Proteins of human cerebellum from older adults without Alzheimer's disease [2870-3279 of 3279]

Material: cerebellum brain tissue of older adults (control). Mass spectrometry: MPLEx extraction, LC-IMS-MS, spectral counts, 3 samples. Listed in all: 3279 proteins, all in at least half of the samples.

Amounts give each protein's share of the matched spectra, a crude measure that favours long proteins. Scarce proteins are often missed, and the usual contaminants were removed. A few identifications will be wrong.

Gene name	Protein	Abundance (ppm)	Found in
AKT3	RAC-gamma serine/threonine-protein kinase	38	2/3
NENF	Neudesin	38	2/3
NOS1	Nitric oxide synthase 1	38	2/3
RPRD1A	Regulation of nuclear pre-mRNA domain-containing protein 1A	38	2/3
IRF2BP1	Interferon regulatory factor 2-binding protein 1	38	2/3
NUDCD2	NudC domain-containing protein 2	38	2/3
ISOC1	Isochorismatase domain-containing protein 1	38	2/3
ARHGDIB	Rho GDP-dissociation inhibitor 2	38	2/3
CRTC1	CREB-regulated transcription coactivator 1	38	3/3
MAPK14	Mitogen-activated protein kinase 14	38	3/3
CPSF3	Cleavage and polyadenylation specificity factor subunit 3	38	3/3
PIR	Pirin	38	3/3
TMEM11	Transmembrane protein 11, mitochondrial	38	3/3
LZTFL1	Leucine zipper transcription factor-like protein 1	38	3/3
JUP	Junction plakoglobin	38	3/3
SELENOO	Protein adenylyltransferase SelO, mitochondrial	38	3/3
CUTC	Copper homeostasis protein cutC homolog	38	3/3
DIRAS1	GTP-binding protein Di-Ras1	38	3/3
MAGOHB/MAGOH	Protein mago nashi homolog 2	38	3/3
NUCB2	Nucleobindin-2	38	3/3
SBF2	Myotubularin-related protein 13	38	3/3
TMEM94	Transmembrane protein 94	38	3/3
IGHV3-7/IGHV3-13/IGHV3-48	Immunoglobulin heavy variable 3-7	38	3/3
ARMC10	Armadillo repeat-containing protein 10	38	3/3
CTSZ	Cathepsin Z	38	3/3
PRKAB1	5'-AMP-activated protein kinase subunit beta-1	38	3/3
AP3S1	AP-3 complex subunit sigma-1	38	3/3
CALD1	Caldesmon	38	3/3
PRPF31	U4/U6 small nuclear ribonucleoprotein Prp31	38	3/3
ABCB8_HUMAN	ATP-binding cassette sub-family B member 8, mitochondrial	38	3/3
DHTKD1	2-oxoadipate dehydrogenase complex component E1	38	3/3
CCDC47	PAT complex subunit CCDC47	38	3/3
MIEN1	Migration and invasion enhancer 1	38	3/3
MRPL23	Large ribosomal subunit protein uL23m	38	3/3
UBXN4	UBX domain-containing protein 4	38	3/3
UBQLN4	Ubiquilin-4	38	3/3
UAP1	UDP-N-acetylhexosamine pyrophosphorylase	38	3/3
POLR2B	DNA-directed RNA polymerase II subunit RPB2	38	3/3
FAU	Ubiquitin-like FUBI-ribosomal protein eS30 fusion protein	38	3/3
COA3	Cytochrome c oxidase assembly factor 3 homolog, mitochondrial	38	3/3
NAGA	Alpha-N-acetylgalactosaminidase	38	3/3
MRPS18B	Small ribosomal subunit protein mS40	38	3/3
RPE	Ribulose-phosphate 3-epimerase	38	3/3
TPM2	Tropomyosin beta chain	38	3/3
PTPRE	Receptor-type tyrosine-protein phosphatase epsilon	38	3/3
PABPC4	Polyadenylate-binding protein 4	38	3/3
VIPAS39	Spermatogenesis-defective protein 39 homolog	38	3/3
TUBGCP2	Gamma-tubulin complex component 2	38	3/3
NFU1	NFU1 iron-sulfur cluster scaffold homolog, mitochondrial	38	3/3
MRPS31	Small ribosomal subunit protein mS31	38	3/3
TSR2	Pre-rRNA-processing protein TSR2 homolog	38	3/3
TSTD1	Thiosulfate:glutathione sulfurtransferase	38	3/3
DAG1	Dystroglycan 1	38	3/3
USP10	Ubiquitin carboxyl-terminal hydrolase 10	38	3/3
ACTA2	Actin, aortic smooth muscle	38	3/3
CHAMP1	Chromosome alignment-maintaining phosphoprotein 1	38	3/3
TMEM33	Transmembrane protein 33	38	3/3
VTN	Vitronectin	38	3/3
WNK1/WNK2/WNK4	Serine/threonine-protein kinase WNK1	38	3/3
MT3	Metallothionein-3	38	3/3
MSI2	RNA-binding protein Musashi homolog 2	38	3/3
MROH1	Maestro heat-like repeat-containing protein family member 1	38	3/3
C6orf136	Uncharacterized protein C6orf136	38	3/3
GLS2	Glutaminase liver isoform, mitochondrial	38	3/3
NHEJ1	Non-homologous end-joining factor 1	38	3/3
CLEC2L	C-type lectin domain family 2 member L	38	3/3
NIBL1_HUMAN	Niban-like protein 1	38	3/3
NXN	Nucleoredoxin	38	3/3
CIT	Citron Rho-interacting kinase	38	3/3
COQ10B	Coenzyme Q-binding protein COQ10 homolog B, mitochondrial	38	3/3
SYNGR1	Synaptogyrin-1	38	3/3
OSBPL8	Oxysterol-binding protein-related protein 8	38	3/3
FBXL16	F-box/LRR-repeat protein 16	38	3/3
COX17	Cytochrome c oxidase copper chaperone	38	3/3
TMEM132A	Transmembrane protein 132A	38	3/3
THOC3	THO complex subunit 3	38	3/3
ZNF638	Zinc finger protein 638	38	3/3
NUDT9	ADP-ribose pyrophosphatase, mitochondrial	38	3/3
SF3B4	Splicing factor 3B subunit 4	38	3/3
SEC62	Translocation protein SEC62	38	3/3
NPC2	NPC intracellular cholesterol transporter 2	38	3/3
TIMM10	Mitochondrial import inner membrane translocase subunit Tim10	38	3/3
COA6	Cytochrome c oxidase assembly factor 6 homolog	38	3/3
NINJ1	Ninjurin-1	38	3/3
ZNF512	Zinc finger protein 512	38	3/3
PLEKHB1	Pleckstrin homology domain-containing family B member 1	38	3/3
CTBP2	C-terminal-binding protein 2	38	3/3
LUC7L	Putative RNA-binding protein Luc7-like 1	38	3/3
ITPKA	Inositol-trisphosphate 3-kinase A	38	3/3
RHOC	Rho-related GTP-binding protein RhoC	38	3/3
HPF1	Histone PARylation factor 1	38	3/3
DYNLT1	Dynein light chain Tctex-type 1	38	3/3
DNAJB4	DnaJ homolog subfamily B member 4	38	3/3
IGKV3-20	Immunoglobulin kappa variable 3-20	38	3/3
ATP5F1EP2/ATP5F1E	ATP synthase subunit epsilon-like protein, mitochondrial	38	3/3
RDH14	Retinol dehydrogenase 14	38	3/3
EXOC5	Exocyst complex component 5	38	3/3
PPP1R10	Serine/threonine-protein phosphatase 1 regulatory subunit 10	38	3/3
SMDT1	Essential MCU regulator, mitochondrial	38	3/3
RPL37A	Large ribosomal subunit protein eL43	38	3/3
BID	BH3-interacting domain death agonist	38	3/3
LIMA1	LIM domain and actin-binding protein 1	38	3/3
ARL1	ADP-ribosylation factor-like protein 1	38	3/3
ARFIP2	Arfaptin-2	38	3/3
AGPAT5	1-acyl-sn-glycerol-3-phosphate acyltransferase epsilon	38	3/3
CDC5L	Cell division cycle 5-like protein	38	3/3
WDR77	Methylosome protein WDR77	38	3/3
MRPS6	Small ribosomal subunit protein bS6m	38	3/3
C43BP_HUMAN	Collagen type IV alpha-3-binding protein	38	3/3
PLSCR4	Phospholipid scramblase 4	38	3/3
RPS23	Small ribosomal subunit protein uS12	38	3/3
PARVA	Alpha-parvin	38	3/3
GOSR2	Golgi SNAP receptor complex member 2	38	3/3
BRE_HUMAN	BRCA1-A complex subunit BRE	38	3/3
ELAC2	Zinc phosphodiesterase ELAC protein 2	38	3/3
BSCL2	Seipin	38	3/3
ARHGEF10L	Rho guanine nucleotide exchange factor 10-like protein	38	3/3
MDGA1	MAM domain-containing glycosylphosphatidylinositol anchor protein 1	37	2/3
SORBS3	Vinexin	37	2/3
SCG2	Secretogranin-2	37	2/3
RPL26	Large ribosomal subunit protein uL24	37	2/3
DTX3	Probable E3 ubiquitin-protein ligase DTX3	37	2/3
JMJD6	Bifunctional arginine demethylase and lysyl-hydroxylase JMJD6	37	2/3
CAB39L	Calcium-binding protein 39-like	37	2/3
IDS	Iduronate 2-sulfatase	37	2/3
FNBP1	Formin-binding protein 1	37	2/3
CBX5	Chromobox protein homolog 5	37	2/3
PTPRA	Receptor-type tyrosine-protein phosphatase alpha	37	2/3
GMPPA	Mannose-1-phosphate guanylyltransferase regulatory subunit alpha	37	2/3
VWA8	von Willebrand factor A domain-containing protein 8	37	2/3
SMARCA1	SWI/SNF-related matrix-associated actin-dependent regulator of chromatin subfamily A member 1	37	2/3
CEP170	Centrosomal protein of 170 kDa	37	2/3
SCYL2	SCY1-like protein 2	37	2/3
CBR4	3-oxoacyl-[acyl-carrier-protein] reductase	37	2/3
CSK	Tyrosine-protein kinase CSK	37	2/3
PRPF4	U4/U6 small nuclear ribonucleoprotein Prp4	37	2/3
MTM1	Myotubularin	37	2/3
NSUN2	RNA cytosine C(5)-methyltransferase NSUN2	37	2/3
NLGN4X	Neuroligin-4, X-linked	37	2/3
CLVS2	Clavesin-2	37	2/3
PANX1	Pannexin-1	37	2/3
PCNP	PEST proteolytic signal-containing nuclear protein	37	2/3
KCNC1	Voltage-gated potassium channel KCNC1	37	2/3
KCNMA1	Calcium-activated potassium channel subunit alpha-1	37	2/3
KPNA1	Importin subunit alpha-5	37	2/3
RFTN2	Raftlin-2	37	2/3
HTATSF1	17S U2 SnRNP complex component HTATSF1	37	2/3
PDAP1	28 kDa heat- and acid-stable phosphoprotein	37	2/3
COMMD9	COMM domain-containing protein 9	37	2/3
WDR13	WD repeat-containing protein 13	37	2/3
BECN1	Beclin-1	37	2/3
PTPRS	Receptor-type tyrosine-protein phosphatase S	37	2/3
PTBP1	Polypyrimidine tract-binding protein 1	37	2/3
RFTN1	Raftlin	37	2/3
ATL3	Atlastin-3	37	2/3
DAAM1	Disheveled-associated activator of morphogenesis 1	37	2/3
RBM8A	RNA-binding protein 8A	37	2/3
TMEM177	Transmembrane protein 177	37	2/3
SPOCK1	Testican-1	37	2/3
IGBP1	Immunoglobulin-binding protein 1	37	2/3
PSD2	PH and SEC7 domain-containing protein 2	37	2/3
PEX19	Peroxisomal biogenesis factor 19	37	2/3
NINJ2	Ninjurin-2	37	2/3
CDK11A/CDK11B	Cyclin-dependent kinase 11A	29	2/3
GALE	UDP-glucose 4-epimerase	29	2/3
FBXO3	F-box only protein 3	29	2/3
MFSD6	Major facilitator superfamily domain-containing protein 6	29	2/3
FAM120B	Constitutive coactivator of peroxisome proliferator-activated receptor gamma	29	2/3
INTS3	Integrator complex subunit 3	29	2/3
SYMPK	Symplekin	29	2/3
SYNRG	Synergin gamma	29	2/3
EPB42	Protein 4.2	29	2/3
TEX2	Testis-expressed protein 2	29	2/3
SRSF11	Serine/arginine-rich splicing factor 11	29	2/3
DCAF7	DDB1- and CUL4-associated factor 7	29	2/3
ZC3H4	Zinc finger CCCH domain-containing protein 4	29	2/3
ACSL4	Long-chain-fatty-acid--CoA ligase 4	29	2/3
YBX1/YBX2/YBX3	Y-box-binding protein 1	29	2/3
WDR18	WD repeat-containing protein 18	29	2/3
CYB5R2	NADH-cytochrome b5 reductase 2	29	2/3
MCAT	Malonyl-CoA-acyl carrier protein transacylase, mitochondrial	29	2/3
RAB8B	Ras-related protein Rab-8B	29	2/3
SMCR8	Guanine nucleotide exchange protein SMCR8	29	2/3
SHOC2	Leucine-rich repeat protein SHOC-2	29	2/3
LIMS1/LIMS2	LIM and senescent cell antigen-like-containing domain protein 1	29	2/3
OTUD7A	OTU domain-containing protein 7A	29	2/3
RAB3D	Ras-related protein Rab-3D	29	2/3
ARMC6	Armadillo repeat-containing protein 6	29	2/3
DHX38	Pre-mRNA-splicing factor ATP-dependent RNA helicase PRP16	29	2/3
SKIV2_HUMAN	Helicase SKI2W	29	2/3
DAB2IP	Disabled homolog 2-interacting protein	29	2/3
RAB15	Ras-related protein Rab-15	29	2/3
TAB1	TGF-beta-activated kinase 1 and MAP3K7-binding protein 1	29	2/3
RING1	E3 ubiquitin-protein ligase RING1	29	2/3
SIN3A	Paired amphipathic helix protein Sin3a	29	2/3
TM9SF2	Transmembrane 9 superfamily member 2	29	2/3
ITGA7	Integrin alpha-7	28	2/3
CPEB4	Cytoplasmic polyadenylation element-binding protein 4	28	2/3
STRN3	Striatin-3	28	2/3
SLC39A14	Metal cation symporter ZIP14	28	2/3
SERPINE2	Glia-derived nexin	28	2/3
CCM2	Cerebral cavernous malformations 2 protein	28	2/3
FMR1	Fragile X messenger ribonucleoprotein 1	28	2/3
BCAS3	BCAS3 microtubule associated cell migration factor	28	2/3
RPL36A/RPL36AL	Large ribosomal subunit protein eL42	28	2/3
FDX2	Ferredoxin-2, mitochondrial	28	2/3
HOOK1	Protein Hook homolog 1	28	2/3
HSPB6	Heat shock protein beta-6	28	2/3
FGF12	Fibroblast growth factor 12	28	2/3
CZIB	CXXC motif containing zinc binding protein	28	2/3
RIMS2	Regulating synaptic membrane exocytosis protein 2	28	2/3
STX6	Syntaxin-6	28	2/3
DENR	Density-regulated protein	28	2/3
SIK3	Serine/threonine-protein kinase SIK3	28	2/3
KCNA1	Potassium voltage-gated channel subfamily A member 1	28	2/3
CREB1	Cyclic AMP-responsive element-binding protein 1	28	2/3
PDLIM4	PDZ and LIM domain protein 4	28	2/3
MPDZ	Multiple PDZ domain protein	28	2/3
GTF2A1	Transcription initiation factor IIA subunit 1	28	2/3
GRIA1	Glutamate receptor 1	28	2/3
CNNM2	Metal transporter CNNM2	28	2/3
LGI4	Leucine-rich repeat LGI family member 4	28	2/3
NRAS	GTPase NRas	28	2/3
MTX3	Metaxin-3	28	2/3
PLEKHO2	Pleckstrin homology domain-containing family O member 2	28	2/3
TSC22D1	TSC22 domain family protein 1	28	2/3
DDI2	Protein DDI1 homolog 2	28	2/3
DDX50	ATP-dependent RNA helicase DDX50	28	2/3
TRIP11	Thyroid receptor-interacting protein 11	28	2/3
NXF1	Nuclear RNA export factor 1	28	2/3
XKR7	XK-related protein 7	28	2/3
CDC42BPA	Serine/threonine-protein kinase MRCK alpha	28	3/3
K1109_HUMAN	Uncharacterized protein KIAA1109	28	3/3
GLCM_HUMAN	Glucosylceramidase	28	3/3
CFH	Complement factor H	28	3/3
CARHSP1	Calcium-regulated heat-stable protein 1	28	3/3
CHTOP	Chromatin target of PRMT1 protein	28	3/3
WDFY3	WD repeat and FYVE domain-containing protein 3	28	3/3
MRI1	Methylthioribose-1-phosphate isomerase	28	3/3
AARSD1	Alanyl-tRNA editing protein Aarsd1	28	3/3
VPS18	Vacuolar protein sorting-associated protein 18 homolog	28	3/3
UQCC2	Ubiquinol-cytochrome c reductase complex assembly factor 2	28	3/3
IDI1	Isopentenyl-diphosphate Delta-isomerase 1	28	3/3
RAC3	Ras-related C3 botulinum toxin substrate 3	28	3/3
SLC24A2	Sodium/potassium/calcium exchanger 2	28	3/3
NBPF7P	Putative NBPF family member NBPF7	28	3/3
UBL4A	Ubiquitin-like protein 4A	28	3/3
MPDU1	Mannose-P-dolichol utilization defect 1 protein	28	3/3
ADHFE1	Hydroxyacid-oxoacid transhydrogenase, mitochondrial	28	3/3
BCR	Breakpoint cluster region protein	28	3/3
TXNDC12	Thioredoxin domain-containing protein 12	28	3/3
C4BPA	C4b-binding protein alpha chain	28	3/3
MANF	Mesencephalic astrocyte-derived neurotrophic factor	28	3/3
AIF1L	Allograft inflammatory factor 1-like	28	3/3
GPC1	Glypican-1	28	3/3
BRAF	Serine/threonine-protein kinase B-raf	28	3/3
LYRM7	Complex III assembly factor LYRM7	28	3/3
ADGRG1	Adhesion G-protein coupled receptor G1	28	3/3
GMEB1	Glucocorticoid modulatory element-binding protein 1	28	3/3
BCCIP	BRCA2 and CDKN1A-interacting protein	28	3/3
KIFAP3	Kinesin-associated protein 3	28	3/3
LIPE	Hormone-sensitive lipase	28	3/3
HMBS	Porphobilinogen deaminase	28	3/3
MAP2K7	Dual specificity mitogen-activated protein kinase kinase 7	28	3/3
LAMP1	Lysosome-associated membrane glycoprotein 1	28	3/3
SLC30A9	Proton-coupled zinc antiporter SLC30A9, mitochondrial	28	3/3
CAMKK1	Calcium/calmodulin-dependent protein kinase kinase 1	28	3/3
MARCHF5	E3 ubiquitin-protein ligase MARCHF5	28	3/3
ZER1	Protein zer-1 homolog	28	3/3
TK2	Thymidine kinase 2, mitochondrial	28	3/3
EHBP1	EH domain-binding protein 1	28	3/3
VPS33B	Vacuolar protein sorting-associated protein 33B	28	3/3
SLC41A3	Solute carrier family 41 member 3	28	3/3
GM2A	Ganglioside GM2 activator	28	3/3
COPS7B	COP9 signalosome complex subunit 7b	28	3/3
MRPL53	Large ribosomal subunit protein mL53	28	3/3
FBXO21	F-box only protein 21	28	3/3
CHTF18	Chromosome transmission fidelity protein 18 homolog	28	3/3
SNAP29	Synaptosomal-associated protein 29	28	3/3
PPIL3	Peptidyl-prolyl cis-trans isomerase-like 3	28	3/3
RASGRF1	Ras-specific guanine nucleotide-releasing factor 1	28	3/3
LPCAT1	Lysophosphatidylcholine acyltransferase 1	28	3/3
SDHD	Succinate dehydrogenase [ubiquinone] cytochrome b small subunit, mitochondrial	28	3/3
SHISA6	Protein shisa-6	28	3/3
FAM3C	Protein FAM3C	28	3/3
SCD5	Stearoyl-CoA desaturase 5	28	3/3
SLC6A11	Sodium- and chloride-dependent GABA transporter 3	28	3/3
POFUT1	GDP-fucose protein O-fucosyltransferase 1	28	3/3
SLC25A42	Mitochondrial coenzyme A transporter SLC25A42	28	3/3
PDP1	[Pyruvate dehydrogenase [acetyl-transferring]]-phosphatase 1, mitochondrial	28	3/3
DAP3	Small ribosomal subunit protein mS29	28	3/3
ETF1	Eukaryotic peptide chain release factor subunit 1	28	3/3
DDHD2	Triacylglycerol hydrolase DDHD2	28	3/3
PNPLA8	Calcium-independent phospholipase A2-gamma	28	3/3
RRBP1	Ribosome-binding protein 1	28	3/3
TCEAL3	Transcription elongation factor A protein-like 3	28	3/3
RRAGA/RRAGB	Ras-related GTP-binding protein A	28	3/3
DEFA1/DEFA3	Neutrophil defensin 1	28	3/3
CRABP1	Cellular retinoic acid-binding protein 1	28	3/3
HSP90AB2P	Putative heat shock protein HSP 90-beta 2	28	3/3
FNTA	Protein farnesyltransferase/geranylgeranyltransferase type-1 subunit alpha	28	3/3
RNF214	RING finger protein 214	28	3/3
COMTD1	Catechol O-methyltransferase domain-containing protein 1	28	3/3
KPNA5	Importin subunit alpha-6	28	3/3
PRPF6	Pre-mRNA-processing factor 6	28	3/3
TMX1	Thioredoxin-related transmembrane protein 1	28	3/3
UQCR11	Cytochrome b-c1 complex subunit 10	28	3/3
CLPTM1	Putative lipid scramblase CLPTM1	28	3/3
TMED8	Protein TMED8	28	3/3
EIF3K	Eukaryotic translation initiation factor 3 subunit K	28	3/3
TRIM46	Tripartite motif-containing protein 46	28	3/3
CNST	Consortin	28	3/3
TANGO2	Transport and Golgi organization protein 2 homolog	28	3/3
C17orf75	Protein Njmu-R1	28	3/3
GRIN1	Glutamate receptor ionotropic, NMDA 1	28	3/3
NT5DC3	5'-nucleotidase domain-containing protein 3	28	3/3
PPM1G	Protein phosphatase 1G	28	3/3
COG3	Conserved oligomeric Golgi complex subunit 3	28	3/3
CLIC1	Chloride intracellular channel protein 1	28	3/3
TBRG4_HUMAN	Protein TBRG4	28	3/3
NUP210	Nuclear pore membrane glycoprotein 210	28	2/3
SHMT1	Serine hydroxymethyltransferase, cytosolic	28	2/3
GNB3	Guanine nucleotide-binding protein G(I)/G(S)/G(T) subunit beta-3	28	2/3
RAB12	Ras-related protein Rab-12	28	2/3
PKCB1_HUMAN	Protein kinase C-binding protein 1	28	2/3
PCYOX1L	Prenylcysteine oxidase 1-like	28	2/3
TP53I11	Tumor protein p53-inducible protein 11	28	2/3
RGS7BP	Regulator of G-protein signaling 7-binding protein	28	2/3
PRKAB2	5'-AMP-activated protein kinase subunit beta-2	28	2/3
ERG7_HUMAN	Lanosterol synthase	28	2/3
SLC8A1	Sodium/calcium exchanger 1	28	2/3
ACHE	Acetylcholinesterase	28	2/3
RBM42	RNA-binding protein 42	28	2/3
ANKH	Mineralization regulator ANKH	28	2/3
GSPT1	Eukaryotic peptide chain release factor GTP-binding subunit ERF3A	28	2/3
APOC3	Apolipoprotein C-III	28	2/3
RNF20	E3 ubiquitin-protein ligase BRE1A	28	2/3
RBM4B	RNA-binding protein 4B	28	2/3
MAPK8IP3	C-Jun-amino-terminal kinase-interacting protein 3	28	2/3
CARMIL2	Capping protein, Arp2/3 and myosin-I linker protein 2	28	2/3
CP062_HUMAN	UPF0505 protein C16orf62	28	2/3
FUNDC1	FUN14 domain-containing protein 1	28	2/3
CTCF	Transcriptional repressor CTCF	28	2/3
RBKS	Ribokinase	28	2/3
ELMO1	Engulfment and cell motility protein 1	28	2/3
HSD11B1	11-beta-hydroxysteroid dehydrogenase 1	28	2/3
RAB9B	Ras-related protein Rab-9B	28	2/3
SYT3	Synaptotagmin-3	28	2/3
TMSB4X	Thymosin beta-4	28	2/3
ZNF207	BUB3-interacting and GLEBS motif-containing protein ZNF207	28	2/3
TCEA1/TCEA2	Transcription elongation factor A protein 1	28	2/3
VPS37A	Vacuolar protein sorting-associated protein 37A	28	2/3
SCRN3	Secernin-3	28	2/3
VPS13D	Intermembrane lipid transfer protein VPS13D	28	2/3
SUPT5H	Transcription elongation factor SPT5	28	2/3
TOR1AIP1	Torsin-1A-interacting protein 1	28	2/3
STX18	Syntaxin-18	28	2/3
SEH1L	Nucleoporin SEH1	28	2/3
SNAP47	Synaptosomal-associated protein 47	28	2/3
UBR1	E3 ubiquitin-protein ligase UBR1	28	2/3
SNRNP40	U5 small nuclear ribonucleoprotein 40 kDa protein	28	2/3
EMC2	ER membrane protein complex subunit 2	28	2/3
HSP90AB4P	Putative heat shock protein HSP 90-beta 4	28	2/3
SERPINH1	Serpin H1	28	2/3
FBXO41	F-box only protein 41	28	2/3
RPS25	Small ribosomal subunit protein eS25	28	2/3
FHDC1	FH2 domain-containing protein 1	28	2/3
NRIP2	Nuclear receptor-interacting protein 2	28	2/3
SPATA20	Spermatogenesis-associated protein 20	28	2/3
ALDH1L2	Mitochondrial 10-formyltetrahydrofolate dehydrogenase	28	2/3
PEX5	Peroxisomal targeting signal 1 receptor	28	2/3
INSR	Insulin receptor	28	2/3
STRIP1	Striatin-interacting protein 1	28	2/3
GRK5	G protein-coupled receptor kinase 5	28	2/3
RBM5	RNA-binding protein 5	28	2/3
HEATR5B	HEAT repeat-containing protein 5B	28	2/3
SVIP	Small VCP/p97-interacting protein	28	2/3
RAB39B	Ras-related protein Rab-39B	28	2/3
MSRA	Mitochondrial peptide methionine sulfoxide reductase	28	2/3
D2HGDH	D-2-hydroxyglutarate dehydrogenase, mitochondrial	28	2/3
SDSL	Serine dehydratase-like	28	2/3
UBE2H	Ubiquitin-conjugating enzyme E2 H	28	2/3
EPB41L5	Band 4.1-like protein 5	28	2/3
ATP2C1	Calcium-transporting ATPase type 2C member 1	28	2/3
ISCU	Iron-sulfur cluster assembly enzyme ISCU	28	2/3
ROCK1	Rho-associated protein kinase 1	28	2/3
RABGEF1	Rab5 GDP/GTP exchange factor	28	2/3
PPP2R2D	Serine/threonine-protein phosphatase 2A 55 kDa regulatory subunit B delta isoform	28	2/3
CIAO1	Probable cytosolic iron-sulfur protein assembly protein CIAO1	28	2/3
UNC45A	Protein unc-45 homolog A	28	2/3
TRIM33	E3 ubiquitin-protein ligase TRIM33	28	2/3
TRAPPC5	Trafficking protein particle complex subunit 5	28	2/3
VKORC1L1	Vitamin K epoxide reductase complex subunit 1-like protein 1	28	2/3
TM55B_HUMAN	Type 1 phosphatidylinositol 4,5-bisphosphate 4-phosphatase	28	2/3
TMEM35A	Novel acetylcholine receptor chaperone	28	2/3
CNKSR2	Connector enhancer of kinase suppressor of ras 2	28	2/3
SPOCK2	Testican-2	28	2/3
THOC2	THO complex subunit 2	28	2/3
TBC1D17	TBC1 domain family member 17	28	2/3
CPSF2	Cleavage and polyadenylation specificity factor subunit 2	28	2/3
SPRYD4	SPRY domain-containing protein 4	28	2/3
TMEM30A	Cell cycle control protein 50A	28	2/3
CD99L2	CD99 antigen-like protein 2	28	2/3
SMAP1	Stromal membrane-associated protein 1	28	2/3
MRPS27	Small ribosomal subunit protein mS27	28	2/3
GRPEL1	GrpE protein homolog 1, mitochondrial	28	2/3
ARL2	ADP-ribosylation factor-like protein 2	28	2/3
GUF1	Translation factor GUF1, mitochondrial	28	2/3
MYL9	Myosin regulatory light polypeptide 9	28	2/3
POLR2D	DNA-directed RNA polymerase II subunit RPB4	28	2/3